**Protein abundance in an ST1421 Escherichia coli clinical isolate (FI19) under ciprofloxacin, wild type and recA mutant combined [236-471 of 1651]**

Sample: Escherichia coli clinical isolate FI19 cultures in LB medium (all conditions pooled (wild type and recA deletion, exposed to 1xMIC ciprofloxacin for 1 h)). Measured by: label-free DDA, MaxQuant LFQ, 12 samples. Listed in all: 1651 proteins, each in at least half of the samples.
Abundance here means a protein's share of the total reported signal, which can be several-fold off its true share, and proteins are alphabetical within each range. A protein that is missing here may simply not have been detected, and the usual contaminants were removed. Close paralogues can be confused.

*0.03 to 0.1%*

| symbol | protein name |
| --- | --- |
| acnB | Bifunctional aconitate hydratase 2/2-methylisocitrate dehydratase |
| acrA | Multidrug efflux RND transporter periplasmic adaptor subunit AcrA |
| ag43 | Autotransporter adhesin Ag43 |
| alaS | Alanine--tRNA ligase |
| apbC | Iron-sulfur cluster carrier protein ApbC |
| aphA | Class B acid phosphatase |
| argS | Arginine--tRNA ligase |
| aspS | Aspartate--tRNA ligase |
| atpB | F0F1 ATP synthase subunit A |
| atpF | F0F1 ATP synthase subunit B |
| bamA | Outer membrane protein assembly factor BamA |
| bamD | Outer membrane protein assembly factor BamD |
| btsT | Pyruvate/proton symporter BtsT |
| btuB | TonB-dependent vitamin B12 receptor BtuB |
| cdd | Cytidine deaminase |
| cpsG | Phosphomannomutase CpsG |
| crp | cAMP-activated global transcriptional regulator CRP |
| cspA | RNA chaperone/antiterminator CspA |
| cyaY | Iron donor protein CyaY |
| cysK | Cysteine synthase A |
| cysS | Cysteine--tRNA ligase |
| dacA | D-alanyl-D-alanine carboxypeptidase DacA |
| dacC | Serine-type D-Ala-D-Ala carboxypeptidase |
| degP | Serine endoprotease DegP |
| deoA | Thymidine phosphorylase |
| der | Ribosome biogenesis GTPase Der |
| dnaJ | Molecular chaperone DnaJ |
| dsbA | Thiol:disulfide interchange protein DsbA |
| ECFI19_00532 | outer membrane protease VII (outer membrane protein 3b) |
| ECFI19_00926 | hypothetical protein |
| elaB | Stress response protein ElaB |
| elbB | Isoprenoid biosynthesis glyoxalase ElbB |
| emrR | Multidrug efflux transporter EmrAB transcriptional repressor EmrR |
| erpA | Iron-sulfur cluster insertion protein ErpA |
| ettA | Energy-dependent translational throttle protein EttA |
| fabD | ACP S-malonyltransferase |
| fadL | Long-chain fatty acid transporter FadL |
| FAZ83_00600 | DUF406 family protein |
| FAZ83_00715 | Aspartate-semialdehyde dehydrogenase |
| FAZ83_00840 | YfbU family protein |
| FAZ83_00860 | Pyridoxal phosphate-dependent aminotransferase |
| FAZ83_00875 | NADH-quinone oxidoreductase subunit B |
| FAZ83_01445 | Fused PTS fructose transporter subunit IIA/HPr protein |
| FAZ83_01775 | GntR family transcriptional regulator |
| FAZ83_02195 | PTS mannose transporter subunit IID |
| FAZ83_02400 | D-hexose-6-phosphate mutarotase |
| FAZ83_03200 | Adenosine deaminase |
| FAZ83_03295 | DUF1471 domain-containing protein |
| FAZ83_03615 | Addiction module toxin, GnsA/GnsB family |
| FAZ83_04330 | DUF883 domain-containing protein |
| FAZ83_04395 | Enamine/imine deaminase |
| FAZ83_04595 | N-acetyltransferase |
| FAZ83_05020 | AsmA2 domain-containing protein |
| FAZ83_05055 | Oxidoreductase |
| FAZ83_05260 | L-serine ammonia-lyase |
| FAZ83_05485 | NADP(H)-dependent aldo-keto reductase |
| FAZ83_06020 | Oxidative stress defense protein |
| FAZ83_06205 | Oxidative damage protection protein |
| FAZ83_06795 | Carbonate dehydratase |
| FAZ83_06800 | Hypoxanthine phosphoribosyltransferase |
| FAZ83_08045 | IscS subfamily cysteine desulfurase |
| FAZ83_08235 | Ribonuclease III |
| FAZ83_08310 | tRNA/rRNA methyltransferase |
| FAZ83_09050 | D-alanine--D-alanine ligase A |
| FAZ83_09655 | Class I fumarate hydratase |
| FAZ83_09705 | Lysine decarboxylase CadA |
| FAZ83_10045 | DUF493 family protein |
| FAZ83_11120 | Ribulose-phosphate 3-epimerase |
| FAZ83_11125 | Phosphoglycolate phosphatase |
| FAZ83_11775 | OmpA family lipoprotein |
| FAZ83_11785 | DUF3053 domain-containing protein |
| FAZ83_12020 | Addiction module toxin, GnsA/GnsB family |
| FAZ83_12125 | CoA-binding protein |
| FAZ83_12310 | Aspartate/tyrosine/aromatic aminotransferase |
| FAZ83_12365 | Protein YcaR |
| FAZ83_12400 | (D)CMP kinase |
| FAZ83_14195 | Peptidylprolyl isomerase C |
| FAZ83_14980 | Ribonuclease E |
| FAZ83_15015 | Ketoacyl-ACP synthase III |
| FAZ83_15160 | Arginine ABC transporter substrate-binding protein |
| FAZ83_15400 | ABC-F family ATPase |
| FAZ83_15875 | FKBP-type peptidyl-prolyl cis-trans isomerase |
| FAZ83_15990 | Class 1 fructose-bisphosphatase |
| FAZ83_16065 | 2-iminobutanoate/2-iminopropanoate deaminase |
| FAZ83_16740 | Cytochrome o ubiquinol oxidase subunit II |
| FAZ83_17125 | YebC/PmpR family DNA-binding transcriptional regulator |
| FAZ83_18435 | DUF2766 domain-containing protein |
| FAZ83_19340 | dUTP diphosphatase |
| FAZ83_19355 | Ribonuclease PH |
| FAZ83_19380 | Guanylate kinase |
| FAZ83_21130 | Putative acyl-CoA thioester hydrolase |
| FAZ83_21155 | 6-phosphogluconolactonase |
| FAZ83_21835 | YihA family ribosome biogenesis GTP-binding protein |
| FAZ83_22145 | Signal recognition particle protein |
| FAZ83_23115 | Gamma carbonic anhydrase family protein |
| FAZ83_23545 | L-threonine 3-dehydrogenase |
| FAZ83_23645 | Alpha-D-glucose phosphate-specific phosphoglucomutase |
| FAZ83_24170 | Alpha/beta hydrolase |
| FAZ83_24175 | NADH dehydrogenase |
| FAZ83_25555 | Putative DNA-binding transcriptional regulator |
| fdnG | Formate dehydrogenase-N subunit alpha |
| fkpB | FKBP-type peptidyl-prolyl cis-trans isomerase |
| fldA | Flavodoxin FldA |
| folA | Type 3 dihydrofolate reductase |
| ftsH | ATP-dependent zinc metalloprotease FtsH |
| ftsY | Signal recognition particle-docking protein FtsY |
| fur | Ferric iron uptake transcriptional regulator |
| galF | UTP--glucose-1-phosphate uridylyltransferase GalF |
| galU | UTP--glucose-1-phosphate uridylyltransferase GalU |
| glmM | Phosphoglucosamine mutase |
| glmS | Glutamine--fructose-6-phosphate transaminase (Isomerizing) |
| glmU | Bifunctional UDP-N-acetylglucosamine diphosphorylase/glucosamine-1-phosphate N-acetyltransferase GlmU |
| glnB | Nitrogen regulatory protein P-II |
| glnH | Glutamine ABC transporter substrate-binding protein GlnH |
| glnS | Glutamine--tRNA ligase |
| glyQ | Glycine--tRNA ligase subunit alpha |
| glyS | Glycine--tRNA ligase subunit beta |
| grxC | Glutaredoxin 3 |
| guaA | Glutamine-hydrolyzing GMP synthase |
| guaC | GMP reductase |
| gyrA | DNA topoisomerase (ATP-hydrolyzing) subunit A |
| gyrB | DNA topoisomerase (ATP-hydrolyzing) subunit B |
| hemB | Porphobilinogen synthase |
| hemL | Glutamate-1-semialdehyde-2,1-aminomutase |
| hemX | Uroporphyrinogen-III C-methyltransferase |
| hflC | Protease modulator HflC |
| hflK | FtsH protease activity modulator HflK |
| hisS | Histidine--tRNA ligase |
| hldE | Bifunctional D-glycero-beta-D-manno-heptose-7-phosphate kinase/D-glycero-beta-D-manno-heptose 1-phosphate adenylyltransferase HldE |
| hscA | Fe-S protein assembly chaperone HscA |
| hslV | ATP-dependent protease subunit HslV |
| hybC | Hydrogenase 2 large subunit |
| hybO | Hydrogenase 2 small subunit |
| ihfA | Integration host factor subunit alpha |
| ileS | Isoleucine--tRNA ligase |
| kbl | Glycine C-acetyltransferase |
| kbp | Potassium binding protein Kbp |
| kdsC | 3-deoxy-manno-octulosonate-8-phosphatase KdsC |
| ldtB | L,D-transpeptidase |
| leuS | Leucine--tRNA ligase |
| lexA | Repressor LexA |
| lipA | Lipoyl synthase |
| lolA | Outer membrane lipoprotein chaperone LolA |
| lptB | LPS export ABC transporter ATP-binding protein |
| lpxA | Acyl-ACP--UDP-N-acetylglucosamine O-acyltransferase |
| malQ | 4-alpha-glucanotransferase |
| manA | Mannose-6-phosphate isomerase |
| mdoG | Glucans biosynthesis protein MdoG |
| menE | O-succinylbenzoate--CoA ligase |
| metG | Methionine--tRNA ligase |
| metQ | Methionine ABC transporter substrate-binding lipoprotein MetQ |
| mglB | Galactose/glucose ABC transporter substrate-binding protein MglB |
| mlaB | Lipid asymmetry maintenance protein MlaB |
| moaB | Molybdenum cofactor biosynthesis protein B |
| mrcB | Bifunctional glycosyl transferase/transpeptidase |
| mtlD | Mannitol-1-phosphate 5-dehydrogenase |
| murA | UDP-N-acetylglucosamine 1-carboxyvinyltransferase |
| nadE | Ammonia-dependent NAD(+) synthetase |
| nfsB | Oxygen-insensitive NAD(P)H nitroreductase |
| nikA | Nickel ABC transporter, nickel/metallophore periplasmic binding protein |
| nrdA | Ribonucleoside-diphosphate reductase subunit alpha |
| nuoC | NADH-quinone oxidoreductase subunit C/D |
| nuoF | NADH-quinone oxidoreductase subunit NuoF |
| nuoG | NADH-quinone oxidoreductase subunit NuoG |
| nusA | Transcription termination/antitermination protein NusA |
| odhB | 2-oxoglutarate dehydrogenase complex dihydrolipoyllysine-residue succinyltransferase |
| ompC | Porin OmpC |
| ompX | Outer membrane protein OmpX |
| osmY | Molecular chaperone OsmY |
| panB | 3-methyl-2-oxobutanoate hydroxymethyltransferase |
| panC | Pantoate--beta-alanine ligase |
| panD | Aspartate 1-decarboxylase |
| pdxJ | Pyridoxine 5-phosphate synthase |
| pepA | Leucyl aminopeptidase |
| pepB | Aminopeptidase PepB |
| pepD | Cytosol nonspecific dipeptidase |
| pepE | Dipeptidase PepE |
| pepQ | Xaa-Pro dipeptidase |
| pfkA | 6-phosphofructokinase |
| pheS | Phenylalanine--tRNA ligase subunit alpha |
| polA | DNA polymerase I |
| potD | Spermidine/putrescine ABC transporter substrate-binding protein PotD |
| ppiA | Peptidylprolyl isomerase A |
| ppiD | Peptidylprolyl isomerase |
| ppsA | Phosphoenolpyruvate synthase |
| prlC | Oligopeptidase A |
| proQ | RNA chaperone ProQ |
| pssA | CDP-diacylglycerol--serine O-phosphatidyltransferase |
| purB | Adenylosuccinate lyase |
| pyrF | Orotidine-5-phosphate decarboxylase |
| rbfA | 30S ribosome-binding factor RbfA |
| rbsK | Ribokinase |
| rcsB | Transcriptional regulator RcsB |
| rihA | Pyrimidine-specific ribonucleoside hydrolase RihA |
| rimM | Ribosome maturation factor RimM |
| rpiA | Ribose-5-phosphate isomerase RpiA |
| rpoD | RNA polymerase sigma factor RpoD |
| rpsO | 30S ribosomal protein S15 |
| rraA | Ribonuclease E activity regulator RraA |
| rsfS | Ribosome silencing factor |
| rsmA | 16S rRNA (Adenine(1518)-N(6)/adenine(1519)-N(6))-dimethyltransferase RsmA |
| rsmC | 16S rRNA (Guanine(1207)-N(2))-methyltransferase RsmC |
| rsmG | 16S rRNA (Guanine(527)-N(7))-methyltransferase RsmG |
| sdaA | L-serine ammonia-lyase |
| secA | Preprotein translocase subunit SecA |
| seqA | Replication initiation negative regulator SeqA |
| serC | 3-phosphoserine/phosphohydroxythreonine transaminase |
| slp | Outer membrane lipoprotein Slp |
| speA | Biosynthetic arginine decarboxylase |
| speD | Adenosylmethionine decarboxylase |
| sucA | 2-oxoglutarate dehydrogenase E1 component |
| surA | Peptidylprolyl isomerase SurA |
| surE | 5/3-nucleotidase SurE |
| tdcB | Bifunctional threonine ammonia-lyase/L-serine ammonia-lyase TdcB |
| tdcG | L-serine ammonia-lyase |
| thrS | Threonine--tRNA ligase |
| tolB | Tol-Pal system protein TolB |
| treB | PTS trehalose transporter subunit IIBC |
| treC | Alpha,alpha-phosphotrehalase |
| trmB | tRNA (Guanosine(46)-N7)-methyltransferase TrmB |
| trxA | Thioredoxin TrxA |
| trxB | Thioredoxin-disulfide reductase |
| tyrS | Tyrosine--tRNA ligase |
| ubiE | Bifunctional demethylmenaquinone methyltransferase/2-methoxy-6-polyprenyl-1,4-benzoquinol methylase UbiE |
| ucpA | SDR family oxidoreductase UcpA |
| uspA | Universal stress protein UspA |
| uspD | Universal stress protein UspD |
| uspF | Universal stress protein UspF |
| valS | Valine--tRNA ligase |
| xthA | Exodeoxyribonuclease III |
| yceD | 23S rRNA accumulation protein YceD |
| ychF | Redox-regulated ATPase YchF |
| ydcY | DUF2526 domain-containing protein |
| ydfG | Bifunctional NADP-dependent 3-hydroxy acid dehydrogenase/3-hydroxypropionate dehydrogenase YdfG |
| ydfZ | Putative selenium delivery protein YdfZ |
| yeiP | Elongation factor P-like protein YeiP |